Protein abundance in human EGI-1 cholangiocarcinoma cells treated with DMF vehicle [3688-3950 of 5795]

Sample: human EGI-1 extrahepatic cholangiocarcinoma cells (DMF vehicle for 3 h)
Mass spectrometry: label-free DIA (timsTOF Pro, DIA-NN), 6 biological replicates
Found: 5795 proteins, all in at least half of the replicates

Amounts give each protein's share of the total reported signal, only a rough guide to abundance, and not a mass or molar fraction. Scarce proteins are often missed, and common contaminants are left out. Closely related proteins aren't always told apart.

EFNB2 Ephrin-B2 — 38 ppm
SDAD1 Protein SDA1 homolog — 38 ppm
SELENOF Selenoprotein F — 38 ppm
TAMM41 Phosphatidate cytidylyltransferase, mitochondrial — 38 ppm
SAMD4B Protein Smaug homolog 2 — 38 ppm
TRMT10C tRNA methyltransferase 10 homolog C — 38 ppm
BIRC6 Dual E2 ubiquitin-conjugating enzyme/E3 ubiquitin-protein ligase BIRC6 — 38 ppm
BUD23 18S rRNA (guanine-N(7))-methyltransferase — 38 ppm
SLC25A18 Mitochondrial glutamate carrier 2 — 37 ppm
NFKB2 Nuclear factor NF-kappa-B p100 subunit — 37 ppm
RRAGC Ras-related GTP-binding protein C — 37 ppm
GGCX Vitamin K-dependent gamma-carboxylase — 37 ppm
MASTL Serine/threonine-protein kinase greatwall — 37 ppm
MED20 Mediator of RNA polymerase II transcription subunit 20 — 37 ppm
ACOT8 Acyl-coenzyme A thioesterase 8 — 37 ppm
GPATCH11 G patch domain-containing protein 11 — 37 ppm
UBA7 Ubiquitin-like modifier-activating enzyme 7 — 37 ppm
EXD2 Exonuclease 3'-5' domain-containing protein 2 — 37 ppm
TNRC6B Trinucleotide repeat-containing gene 6B protein — 37 ppm
CYB5R1 NADH-cytochrome b5 reductase 1 — 37 ppm
SHANK2 SH3 and multiple ankyrin repeat domains protein 2 — 37 ppm
FERMT2 Fermitin family homolog 2 — 37 ppm
TNFAIP3 Tumor necrosis factor alpha-induced protein 3 — 37 ppm
ERCC6 Chimeric ERCC6-PGBD3 protein — 37 ppm
ERCC3 General transcription and DNA repair factor IIH helicase/translocase subunit XPB — 37 ppm
CNGA2 Cyclic nucleotide-gated channel alpha-2 — 37 ppm
ZC3H11A Zinc finger CCCH domain-containing protein 11A — 37 ppm
SPECC1 Cytospin-B — 37 ppm
MOCS2 Molybdopterin synthase catalytic subunit — 37 ppm
HS2ST1 Heparan sulfate 2-O-sulfotransferase 1 — 37 ppm
VCPIP1 Deubiquitinating protein VCPIP1 — 37 ppm
ZC3H18 Zinc finger CCCH domain-containing protein 18 — 37 ppm
ANO10 Anoctamin-10 — 37 ppm
STAG1 Cohesin subunit SA-1 — 37 ppm
ASL Argininosuccinate lyase — 37 ppm
DIDO1 Death-inducer obliterator 1 — 37 ppm
TMUB1 Transmembrane and ubiquitin-like domain-containing protein 1 — 37 ppm
SVIP Small VCP/p97-interacting protein — 37 ppm
CWF19L1 CWF19-like protein 1 — 37 ppm
MGME1 Mitochondrial genome maintenance exonuclease 1 — 37 ppm
CUSTOS Protein CUSTOS — 37 ppm
IRF2BP2 Interferon regulatory factor 2-binding protein 2 — 37 ppm
L1RE1 LINE-1 retrotransposable element ORF1 protein — 37 ppm
PCK2 Phosphoenolpyruvate carboxykinase [GTP], mitochondrial — 37 ppm
NDUFB1 NADH dehydrogenase [ubiquinone] 1 beta subcomplex subunit 1 — 37 ppm
RPS6KB2 Ribosomal protein S6 kinase beta-2 — 37 ppm
WASHC2A WASH complex subunit 2A — 37 ppm
GALK2 N-acetylgalactosamine kinase — 37 ppm
IFIH1 Interferon-induced helicase C domain-containing protein 1 — 37 ppm
PDS5B Sister chromatid cohesion protein PDS5 homolog B — 37 ppm
TNPO2 Transportin-2 — 37 ppm
POLR2G DNA-directed RNA polymerase II subunit RPB7 — 37 ppm
CBFB Core-binding factor subunit beta — 37 ppm
HAUS4 HAUS augmin-like complex subunit 4 — 37 ppm
KDSR 3-ketodihydrosphingosine reductase — 37 ppm
TMF1 TATA element modulatory factor — 37 ppm
GINS2 DNA replication complex GINS protein PSF2 — 37 ppm
CCDC91 Coiled-coil domain-containing protein 91 — 37 ppm
ECD Protein ecdysoneless homolog — 37 ppm
FBXL18 F-box/LRR-repeat protein 18 — 37 ppm
POP7 Ribonuclease P protein subunit p20 — 37 ppm
FTSJ1 tRNA (cytidine(32)/guanosine(34)-2'-O)-methyltransferase — 37 ppm
DYNLL2 Dynein light chain 2, cytoplasmic — 37 ppm
SEC61A2 Protein transport protein Sec61 subunit alpha isoform 2 — 37 ppm
MRPL2 Large ribosomal subunit protein uL2m — 37 ppm
FARS2 Phenylalanine--tRNA ligase, mitochondrial — 37 ppm
PNPLA4 Patatin-like phospholipase domain-containing protein 4 — 37 ppm
FAM118A Protein FAM118A — 37 ppm
EP400 E1A-binding protein p400 — 37 ppm
SLC35A4 SLC35A4 upstream open reading frame protein — 37 ppm
ZMAT2 Zinc finger matrin-type protein 2 — 37 ppm
LRRC57 Leucine-rich repeat-containing protein 57 — 37 ppm
DHTKD1 2-oxoadipate dehydrogenase complex component E1 — 37 ppm
TMEM102 Transmembrane protein 102 — 36 ppm
PSMG3 Proteasome assembly chaperone 3 — 36 ppm
POLR2D DNA-directed RNA polymerase II subunit RPB4 — 36 ppm
PHF23 PHD finger protein 23 — 36 ppm
SURF6 Surfeit locus protein 6 — 36 ppm
PLCD3 1-phosphatidylinositol 4,5-bisphosphate phosphodiesterase delta-3 — 36 ppm
RBM33 RNA-binding protein 33 — 36 ppm
QSOX2 Sulfhydryl oxidase 2 — 36 ppm
BCAR3 Breast cancer anti-estrogen resistance protein 3 — 36 ppm
PUS3 tRNA pseudouridine(38/39) synthase — 36 ppm
GSTT2/GSTT2B Glutathione S-transferase theta-2 — 36 ppm
PARN Poly(A)-specific ribonuclease PARN — 36 ppm
NDUFA11 NADH dehydrogenase [ubiquinone] 1 alpha subcomplex subunit 11 — 36 ppm
IMPACT Protein IMPACT — 36 ppm
PROM2 Prominin-2 — 36 ppm
ARHGAP45 Rho GTPase-activating protein 45 — 36 ppm
FOCAD Focadhesin — 36 ppm
HACL1 2-hydroxyacyl-CoA lyase 1 — 36 ppm
TRIOBP TRIO and F-actin-binding protein — 36 ppm
NOL8 Nucleolar protein 8 — 36 ppm
SPAG1 Sperm-associated antigen 1 — 36 ppm
CCDC32 Coiled-coil domain-containing protein 32 — 36 ppm
MYD88 Myeloid differentiation primary response protein MyD88 — 36 ppm
MAZ Myc-associated zinc finger protein — 36 ppm
RIOX1 Ribosomal oxygenase 1 — 36 ppm
TFB1M Dimethyladenosine transferase 1, mitochondrial — 36 ppm
PPM1F Protein phosphatase 1F — 36 ppm
CDCA8 Borealin — 36 ppm
RBM4B RNA-binding protein 4B — 36 ppm
MICOS13 MICOS complex subunit MIC13 — 36 ppm
PRIM1 DNA primase small subunit — 36 ppm
TMTC3 Protein O-mannosyl-transferase TMTC3 — 36 ppm
CKAP2L Cytoskeleton-associated protein 2-like — 36 ppm
TMEM230 Transmembrane protein 230 — 36 ppm
SLC12A2 Solute carrier family 12 member 2 — 36 ppm
NT5C3B 7-methylguanosine phosphate-specific 5'-nucleotidase — 36 ppm
OBI1 ORC ubiquitin ligase 1 — 36 ppm
HPGD 15-hydroxyprostaglandin dehydrogenase [NAD(+)] — 36 ppm
DHX38 Pre-mRNA-splicing factor ATP-dependent RNA helicase PRP16 — 36 ppm
NUSAP1 Nucleolar and spindle-associated protein 1 — 36 ppm
FOXO3 Forkhead box protein O3 — 36 ppm
MRPL49 Large ribosomal subunit protein mL49 — 36 ppm
TYW1 S-adenosyl-L-methionine-dependent tRNA 4-demethylwyosine synthase TYW1 — 36 ppm
UTP11 Probable U3 small nucleolar RNA-associated protein 11 — 36 ppm
PIGG GPI ethanolamine phosphate transferase 2, catalytic subunit — 35 ppm
NCAPG2 Condensin-2 complex subunit G2 — 35 ppm
CHEK2 Serine/threonine-protein kinase Chk2 — 35 ppm
SNAPIN SNARE-associated protein Snapin — 35 ppm
TBK1 Serine/threonine-protein kinase TBK1 — 35 ppm
ARMCX3 Armadillo repeat-containing X-linked protein 3 — 35 ppm
LYRM7 Complex III assembly factor LYRM7 — 35 ppm
NT5DC3 5'-nucleotidase domain-containing protein 3 — 35 ppm
SPRYD4 SPRY domain-containing protein 4 — 35 ppm
PALS1 Protein PALS1 — 35 ppm
RAB22A Ras-related protein Rab-22A — 35 ppm
RBM28 RNA-binding protein 28 — 35 ppm
ACOT11 Acyl-coenzyme A thioesterase 11 — 35 ppm
RND3 Rho-related GTP-binding protein RhoE — 35 ppm
VPS52 Vacuolar protein sorting-associated protein 52 homolog — 35 ppm
COX7A2L Cytochrome c oxidase subunit 7A2-like, mitochondrial — 35 ppm
FNBP1L Formin-binding protein 1-like — 35 ppm
ASF1B Histone chaperone ASF1B — 35 ppm
CREBBP CREB-binding protein — 35 ppm
MICAL2 [F-actin]-monooxygenase MICAL2 — 35 ppm
YEATS4 YEATS domain-containing protein 4 — 35 ppm
FCHO2 F-BAR domain only protein 2 — 35 ppm
TTC17 Tetratricopeptide repeat protein 17 — 35 ppm
GTPBP10 GTP-binding protein 10 — 35 ppm
NOM1 Nucleolar MIF4G domain-containing protein 1 — 35 ppm
AKR1C2 Aldo-keto reductase family 1 member C2 — 35 ppm
DDX41 Probable ATP-dependent RNA helicase DDX41 — 35 ppm
NAGA Alpha-N-acetylgalactosaminidase — 35 ppm
ZFP36L1 mRNA decay activator protein ZFP36L1 — 35 ppm
PTPMT1 Phosphatidylglycerophosphatase and protein-tyrosine phosphatase 1 — 35 ppm
POLR2L DNA-directed RNA polymerases I, II, and III subunit RPABC5 — 35 ppm
TLK1 Serine/threonine-protein kinase tousled-like 1 — 35 ppm
ZNF318 Zinc finger protein 318 — 35 ppm
C5orf22 UPF0489 protein C5orf22 — 35 ppm
GSTT1 Glutathione S-transferase theta-1 — 35 ppm
EMC8 ER membrane protein complex subunit 8 — 35 ppm
DBR1 Lariat debranching enzyme — 35 ppm
METTL3 N(6)-adenosine-methyltransferase catalytic subunit METTL3 — 35 ppm
TMEM201 Transmembrane protein 201 — 35 ppm
RAB20 Ras-related protein Rab-20 — 35 ppm
CWC15 Spliceosome-associated protein CWC15 homolog — 35 ppm
PRKCA Protein kinase C alpha type — 35 ppm
SRFBP1 Serum response factor-binding protein 1 — 35 ppm
SORBS3 Vinexin — 35 ppm
NSD2 Histone-lysine N-methyltransferase NSD2 — 35 ppm
GNA15 Guanine nucleotide-binding protein subunit alpha-15 — 35 ppm
PRPF38A Pre-mRNA-splicing factor 38A — 35 ppm
REEP3 Receptor expression-enhancing protein 3 — 35 ppm
CEP350 Centrosome-associated protein 350 — 35 ppm
ASH2L Set1/Ash2 histone methyltransferase complex subunit ASH2 — 35 ppm
TMEM87A Transmembrane protein 87A — 35 ppm
ERI1 3'-5' exoribonuclease 1 — 35 ppm
FAM234A Protein FAM234A — 35 ppm
ATP5MJ ATP synthase F(0) complex subunit j, mitochondrial — 35 ppm
YIF1A Protein YIF1A — 35 ppm
NOPCHAP1 NOP protein chaperone 1 — 35 ppm
ARHGEF12 Rho guanine nucleotide exchange factor 12 — 35 ppm
ENAH Protein enabled homolog — 35 ppm
NDUFAF1 Complex I intermediate-associated protein 30, mitochondrial — 35 ppm
PNPLA6 Patatin-like phospholipase domain-containing protein 6 — 34 ppm
MED17 Mediator of RNA polymerase II transcription subunit 17 — 34 ppm
CHTF18 Chromosome transmission fidelity protein 18 homolog — 34 ppm
SFSWAP Splicing factor, suppressor of white-apricot homolog — 34 ppm
C9orf78 Splicing factor C9orf78 — 34 ppm
ABLIM3 Actin-binding LIM protein 3 — 34 ppm
SCO2 Protein SCO2 homolog, mitochondrial — 34 ppm
SERINC1 Serine incorporator 1 — 34 ppm
ERAL1 GTPase Era, mitochondrial — 34 ppm
RBM6 RNA-binding protein 6 — 34 ppm
C6orf47 Uncharacterized protein C6orf47 — 34 ppm
PPIL3 Peptidyl-prolyl cis-trans isomerase-like 3 — 34 ppm
RNF40 E3 ubiquitin-protein ligase BRE1B — 34 ppm
INPPL1 Phosphatidylinositol 3,4,5-trisphosphate 5-phosphatase 2 — 34 ppm
SLC25A19 Mitochondrial thiamine pyrophosphate carrier — 34 ppm
ENG Endoglin — 34 ppm
TYMP Thymidine phosphorylase — 34 ppm
POU2F1 POU domain, class 2, transcription factor 1 — 34 ppm
MAPRE2 Microtubule-associated protein RP/EB family member 2 — 34 ppm
MORC3 MORC family CW-type zinc finger protein 3 — 34 ppm
SETDB1 Histone-lysine N-methyltransferase SETDB1 — 34 ppm
SNX17 Sorting nexin-17 — 34 ppm
MAGT1 Dolichyl-diphosphooligosaccharide--protein glycosyltransferase subunit MAGT1 — 34 ppm
CCDC88A Girdin — 34 ppm
PIEZO1 Piezo-type mechanosensitive ion channel component 1 — 34 ppm
ATAT1 Alpha-tubulin N-acetyltransferase 1 — 34 ppm
PTGR2 Prostaglandin reductase 2 — 34 ppm
PLEKHA6 Pleckstrin homology domain-containing family A member 6 — 34 ppm
DOK1 Docking protein 1 — 34 ppm
TRMT11 tRNA (guanine(10)-N(2))-methyltransferase TRMT11 — 34 ppm
PACS1 Phosphofurin acidic cluster sorting protein 1 — 34 ppm
SP3 Transcription factor Sp3 — 34 ppm
NIPBL Nipped-B-like protein — 34 ppm
DCBLD2 Discoidin, CUB and LCCL domain-containing protein 2 — 34 ppm
RBM19 Probable RNA-binding protein 19 — 34 ppm
DHX32 Putative pre-mRNA-splicing factor ATP-dependent RNA helicase DHX32 — 34 ppm
FOXRED1 FAD-dependent oxidoreductase domain-containing protein 1 — 34 ppm
DESI1 Desumoylating isopeptidase 1 — 34 ppm
MRPL18 Large ribosomal subunit protein uL18m — 34 ppm
SNX5 Sorting nexin-5 — 34 ppm
SDC1 Syndecan-1 — 34 ppm
GABPA GA-binding protein alpha chain — 34 ppm
POLB DNA polymerase beta — 34 ppm
KIF20A Kinesin-like protein KIF20A — 34 ppm
CNOT7 CCR4-NOT transcription complex subunit 7 — 34 ppm
ECSIT Evolutionarily conserved signaling intermediate in Toll pathway, mitochondrial — 34 ppm
POP4 Ribonuclease P protein subunit p29 — 34 ppm
FDXR NADPH:adrenodoxin oxidoreductase, mitochondrial — 34 ppm
VWA8 von Willebrand factor A domain-containing protein 8 — 34 ppm
FBXL6 F-box/LRR-repeat protein 6 — 34 ppm
PBRM1 Protein polybromo-1 — 34 ppm
PLEKHA2 Pleckstrin homology domain-containing family A member 2 — 34 ppm
SYNRG Synergin gamma — 34 ppm
JMJD1C Probable JmjC domain-containing histone demethylation protein 2C — 34 ppm
AKT2 RAC-beta serine/threonine-protein kinase — 34 ppm
SPTBN2 Spectrin beta chain, non-erythrocytic 2 — 34 ppm
EDC3 Enhancer of mRNA-decapping protein 3 — 34 ppm
ARFGEF2 Brefeldin A-inhibited guanine nucleotide-exchange protein 2 — 34 ppm
PHPT1 14 kDa phosphohistidine phosphatase — 34 ppm
CHCHD2 Coiled-coil-helix-coiled-coil-helix domain-containing protein 2 — 34 ppm
ZBTB8OS Protein archease — 34 ppm
DAPP1 Dual adapter for phosphotyrosine and 3-phosphotyrosine and 3-phosphoinositide — 34 ppm
IFITM3 Interferon-induced transmembrane protein 3 — 34 ppm
DCTN6 Dynactin subunit 6 — 33 ppm
DCAF16 DDB1- and CUL4-associated factor 16 — 33 ppm
CNBP CCHC-type zinc finger nucleic acid binding protein — 33 ppm
MSI2 RNA-binding protein Musashi homolog 2 — 33 ppm
PSME4 Proteasome activator complex subunit 4 — 33 ppm
IKBKB Inhibitor of nuclear factor kappa-B kinase subunit beta — 33 ppm
TXNRD2 Thioredoxin reductase 2, mitochondrial — 33 ppm
RGP1 RAB6A-GEF complex partner protein 2 — 33 ppm
DBT Lipoamide acyltransferase component of branched-chain alpha-keto acid dehydrogenase complex, mitochondrial — 33 ppm
TAOK1 Serine/threonine-protein kinase TAO1 — 33 ppm
ISCA2 Iron-sulfur cluster assembly 2 homolog, mitochondrial — 33 ppm
PHRF1 PHD and RING finger domain-containing protein 1 — 33 ppm
QTRT2 Queuine tRNA-ribosyltransferase accessory subunit 2 — 33 ppm
PRMT7 Protein arginine N-methyltransferase 7 — 33 ppm
RPS6KB1 Ribosomal protein S6 kinase beta-1 — 33 ppm
TTC5 Tetratricopeptide repeat protein 5 — 33 ppm
DICER1 Endoribonuclease Dicer — 33 ppm
MTPAP Poly(A) RNA polymerase, mitochondrial — 33 ppm
PTPN23 Tyrosine-protein phosphatase non-receptor type 23 — 33 ppm
LYSMD2 LysM and putative peptidoglycan-binding domain-containing protein 2 — 33 ppm
MRPL28 Large ribosomal subunit protein bL28m — 33 ppm
CNOT11 CCR4-NOT transcription complex subunit 11 — 33 ppm
ZNHIT6 Box C/D snoRNA protein 1 — 33 ppm
EHHADH Peroxisomal bifunctional enzyme — 33 ppm